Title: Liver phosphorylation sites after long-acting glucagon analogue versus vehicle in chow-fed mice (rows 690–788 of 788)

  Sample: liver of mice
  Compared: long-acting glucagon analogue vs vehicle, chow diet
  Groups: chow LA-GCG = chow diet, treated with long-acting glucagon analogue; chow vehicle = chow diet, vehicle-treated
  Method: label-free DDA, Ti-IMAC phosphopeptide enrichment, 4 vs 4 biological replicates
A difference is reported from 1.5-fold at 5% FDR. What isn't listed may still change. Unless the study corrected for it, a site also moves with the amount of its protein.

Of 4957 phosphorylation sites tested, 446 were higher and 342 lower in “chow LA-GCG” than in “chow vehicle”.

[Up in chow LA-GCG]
  Mia3 S820 (Transport and Golgi organization protein 1 homolog) [Q8BI84]: 1.8-fold, q=0.04
  Cul4a S10 (Cullin-4A) [Q3TCH7]: 1.8-fold, q=0.04
  Pex1 S1182 (Peroxisomal ATPase PEX1) [Q5BL07]: 1.8-fold, q=0.02
  Itsn1 S315 (Intersectin-1) [Q9Z0R4]: 1.8-fold, q=0.03
  Brap S116 (BRCA1-associated protein) [Q99MP8]: 1.8-fold, q=0.004
  Irs1 S3 (Insulin receptor substrate 1) [P35569]: 1.8-fold, q=0.02
  Mal2 S2 (Protein MAL2) [Q8BI08]: 1.8-fold, q=0.04
  Mlxipl S195 and/or S196 (Carbohydrate-responsive element-binding protein) [Q99MZ3]: 1.8-fold, q=0.02
  Sorbs3 S389 (Vinexin) [Q9R1Z8]: 1.8-fold, q=0.009
  Jpt1 S87 (Jupiter microtubule associated homolog 1) [P97825]: 1.8-fold, q=0.008
  Sqstm1 S368 (Sequestosome-1) [Q64337]: 1.8-fold, q=0.03
  Map2k4 S392 (Dual specificity mitogen-activated protein kinase kinase 4) [P47809]: 1.8-fold, q=0.03
  Farp2 S1034 (FERM, ARHGEF and pleckstrin domain-containing protein 2) [Q91VS8]: 1.8-fold, q=0.006
  Hspbp1 S349 (Hsp70-binding protein 1) [Q99P31]: 1.8-fold, q=0.04
  Ybx3 S328 (Y-box-binding protein 3) [Q9JKB3]: 1.8-fold, q=0.02
  Znrf2 S18 (E3 ubiquitin-protein ligase ZNRF2) [Q71FD5]: 1.8-fold, q=0.009
  Glud1 S79 (Glutamate dehydrogenase 1, mitochondrial) [P26443]: 1.8-fold, q=0.04
  Dph2 S188 (2-(3-amino-3-carboxypropyl)histidine synthase subunit 2) [Q9CR25]: 1.8-fold, q=0.02
  Tmpo S66 (Lamina-associated polypeptide 2, isoforms beta/delta/epsilon/gamma) [Q61029]: 1.8-fold, q=0.02
  Pklr S292 (Pyruvate kinase PKLR) [P53657]: 1.8-fold, q=0.01
  Arhgef7 S776 (Rho guanine nucleotide exchange factor 7) [Q9ES28]: 1.8-fold, q=0.05
  Naxe S43 (NAD(P)H-hydrate epimerase) [Q8K4Z3]: 1.8-fold, q=0.05
  Taok3 S324 (Serine/threonine-protein kinase TAO3) [Q8BYC6]: 1.8-fold, q=0.003
  Rps27a/Uba52/Ubb/… S57 (Ubiquitin-ribosomal protein eS31 fusion protein) [P62983]: 1.8-fold, q=0.02
  Mrpl45 T45 (Large ribosomal subunit protein mL45) [Q9D0Q7]: 1.8-fold, q=0.02
  Srrm2 S1497 (Serine/arginine repetitive matrix protein 2) [Q8BTI8]: 1.8-fold, q=0.04
  Cobll1 S584 (Cordon-bleu protein-like 1) [Q3UMF0]: 1.8-fold, q=0.04
  Sorbs3 S402 (Vinexin) [Q9R1Z8]: 1.8-fold, q=0.01
  Pard3b S141 (Partitioning defective 3 homolog B) [Q9CSB4]: 1.7-fold, q=0.008
  Prrc2c S901 (Protein PRRC2C) [Q3TLH4]: 1.7-fold, q=0.03
  Aff4 S482 (AF4/FMR2 family member 4) [Q9ESC8]: 1.7-fold, q=0.008
  Snd1 T235 (Staphylococcal nuclease domain-containing protein 1) [Q78PY7]: 1.7-fold, q=0.02
  Cluh S1300 (Clustered mitochondria protein homolog) [Q5SW19]: 1.7-fold, q=0.02
  Rpl24 S86 (Large ribosomal subunit protein eL24) [Q8BP67]: 1.7-fold, q=0.02
  Phldb2 T570 (Pleckstrin homology-like domain family B member 2) [Q8K1N2]: 1.7-fold, q=0.02
  Ptpn21 S616 (Tyrosine-protein phosphatase non-receptor type 21) [Q62136]: 1.7-fold, q=0.02
  Bltp1 S2755 (Bridge-like lipid transfer protein family member 1) [A2AAE1]: 1.7-fold, q=0.004
  Adrm1 S405 (Proteasomal ubiquitin receptor ADRM1) [Q9JKV1]: 1.7-fold, q=0.01
  Robo1 S901 (Roundabout homolog 1) [O89026]: 1.7-fold, q=0.04
  Dennd5a S851 (DENN domain-containing protein 5A) [Q6PAL8]: 1.7-fold, q=0.02
  Rnh1 S451 (Ribonuclease inhibitor) [Q91VI7]: 1.7-fold, q=0.02
  Irf2bp2 S71 (Interferon regulatory factor 2-binding protein 2) [E9Q1P8]: 1.7-fold, q=0.007
  Sec14l2 S46 (SEC14-like protein 2) [Q99J08]: 1.7-fold, q=0.02
  Arl13b S328 (ADP-ribosylation factor-like protein 13B) [Q640N2]: 1.7-fold, q=0.02
  Itsn2 S843 (Intersectin-2) [Q9Z0R6]: 1.7-fold, q=0.03
  Nectin1 S434 (Nectin-1) [Q9JKF6]: 1.7-fold, q=0.008
  Ralbp1 S62 (RalA-binding protein 1) [Q62172]: 1.7-fold, q=0.03
  Psip1 S106 (PC4 and SFRS1-interacting protein) [Q99JF8]: 1.7-fold, q=0.02
  Rab18 S144 (Ras-related protein Rab-18) [P35293]: 1.7-fold, q=0.003
  Eif4b S409 (Eukaryotic translation initiation factor 4B) [Q8BGD9]: 1.7-fold, q=0.04
  Smagp S86 (Small cell adhesion glycoprotein) [Q99KC7]: 1.7-fold, q=0.03
  Wdtc1 S511 (WD and tetratricopeptide repeats protein 1) [Q80ZK9]: 1.6-fold, q=0.01
  Decr2 S287 (Peroxisomal 2,4-dienoyl-CoA reductase [(3E)-enoyl-CoA-producing]) [Q9WV68]: 1.6-fold, q=0.03
  Farp1 T24 (FERM, ARHGEF and pleckstrin domain-containing protein 1) [F8VPU2]: 1.6-fold, q=0.02
  Atg16l1 S287 (Autophagy-related protein 16-1) [Q8C0J2]: 1.6-fold, q=0.05
  Reps1 S174 (RalBP1-associated Eps domain-containing protein 1) [O54916]: 1.6-fold, q=0.02
  Cd2ap S580 (CD2-associated protein) [Q9JLQ0]: 1.6-fold, q=0.03
  Sorbs3 S669 (Vinexin) [Q9R1Z8]: 1.6-fold, q=0.02
  Mfap1b/Mfap1a S116 (Microfibrillar-associated protein 1B) [C0HKD9]: 1.6-fold, q=0.01
  Pde7a/Pde7b S87 (High affinity 3',5'-cyclic-AMP phosphodiesterase 7A) [P70453]: 1.6-fold, q=0.02
  Nrbp2 S20 (Nuclear receptor-binding protein 2) [Q91V36]: 1.6-fold, q=0.02
  Tmpo T159 (Lamina-associated polypeptide 2, isoforms beta/delta/epsilon/gamma) [Q61029]: 1.6-fold, q=0.008
  Klf3 S249 (Krueppel-like factor 3) [Q60980]: 1.6-fold, q=0.01
  Tns2 S832 (Tensin-2) [Q8CGB6]: 1.6-fold, q=0.01
  Klf3 S71 (Krueppel-like factor 3) [Q60980]: 1.6-fold, q=0.006
  Tcof1 S1191 (Treacle protein) [O08784]: 1.6-fold, q=0.01
  Ak2 S151 (Adenylate kinase 2, mitochondrial) [Q9WTP6]: 1.6-fold, q=0.01
  Letmd1 S192 (LETM1 domain-containing protein 1) [Q924L1]: 1.6-fold, q=0.03
  Brd2 S631 (Bromodomain-containing protein 2) [Q7JJ13]: 1.6-fold, q=0.03
  Plec S4393 (Plectin) [Q9QXS1]: 1.6-fold, q=0.02
  Fxr1 S438 (RNA-binding protein FXR1) [Q61584]: 1.6-fold, q=0.02
  Lmna S22 (Prelamin-A/C) [P48678]: 1.6-fold, q=0.01
  Pnpla8 S241 (Calcium-independent phospholipase A2-gamma) [Q8K1N1]: 1.6-fold, q=0.05
  Sucla2 S279 (Succinate--CoA ligase [ADP-forming] subunit beta, mitochondrial) [Q9Z2I9]: 1.6-fold, q=0.02
  Shank3 S1128 (SH3 and multiple ankyrin repeat domains protein 3) [Q4ACU6]: 1.6-fold, q=0.05
  Cyp2d9/Cyp2d10/Cyp2d11/… S138 (Cytochrome P450 2D9) [P11714]: 1.6-fold, q=0.04
  Znf219 S688 (Zinc finger protein 219) [Q6IQX8]: 1.6-fold, q=0.009
  Rbms1 S38 (RNA-binding motif, single-stranded-interacting protein 1) [Q91W59]: 1.6-fold, q=0.01
  Ldlrap1 S198 (Low density lipoprotein receptor adapter protein 1) [Q8C142]: 1.6-fold, q=0.007
  H2bc12/H2bc4/H2bc9/… S37 (Histone H2B type 1-K) [Q8CGP1]: 1.6-fold, q=0.03
  Atad1 S322 (Outer mitochondrial transmembrane helix translocase) [Q9D5T0]: 1.6-fold, q=0.03
  Faf1 S581 (FAS-associated factor 1) [P54731]: 1.6-fold, q=0.01
  Mthfs S8 (5-formyltetrahydrofolate cyclo-ligase) [Q9D110]: 1.6-fold, q=0.008
  Pex1 S1212 (Peroxisomal ATPase PEX1) [Q5BL07]: 1.6-fold, q=0.02
  Acad11 S7 (Acyl-CoA dehydrogenase family member 11) [Q80XL6]: 1.6-fold, q=0.04
  Prkaa1 S496 (5'-AMP-activated protein kinase catalytic subunit alpha-1) [Q5EG47]: 1.6-fold, q=0.02
  Pcnt S1437 (Pericentrin) [P48725]: 1.6-fold, q=0.03
  Lmnb2 S427 (Lamin-B2) [P21619]: 1.6-fold, q=0.04
  Slc16a1 S491 (Monocarboxylate transporter 1) [P53986]: 1.5-fold, q=0.02
  Tns2 S455 (Tensin-2) [Q8CGB6]: 1.5-fold, q=0.008
  Nup188 S1719 (Nucleoporin NUP188) [Q6ZQH8]: 1.5-fold, q=0.01
  Sec16a S2101 (Protein transport protein Sec16A) [E9QAT4]: 1.5-fold, q=0.04
  Vasp S235 (Vasodilator-stimulated phosphoprotein) [P70460]: 1.5-fold, q=0.04
  Naa15 S588 (N-alpha-acetyltransferase 15, NatA auxiliary subunit) [Q80UM3]: 1.5-fold, q=0.03
  Slc26a1 S587 (Sulfate anion transporter 1) [P58735]: 1.5-fold, q=0.02
  Akap1 S101 (A-kinase anchor protein 1, mitochondrial) [O08715]: 1.5-fold, q=0.04
  Ubac1 S98 (Ubiquitin-associated domain-containing protein 1) [Q8VDI7]: 1.5-fold, q=0.02
  Ctnna1/Ctnna2 S655 (Catenin alpha-1) [P26231]: 1.5-fold, q=0.008
  Ubqln2 S25 (Ubiquilin-2) [Q9QZM0]: 1.5-fold, q=0.03